Xenopus tropicalis histidine--tRNA ligase (hars2) [F7A0W8]

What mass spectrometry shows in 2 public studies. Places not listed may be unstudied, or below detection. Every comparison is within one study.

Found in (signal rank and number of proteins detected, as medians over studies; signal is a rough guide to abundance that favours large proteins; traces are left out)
embryo | no. 480 of 1900 (1 study)
toe tip | no. 620 of 2300 (1 study)
back skin | no. 800 of 2100 (1 study)
toe tip with claw | no. 870 of 2100 (1 study)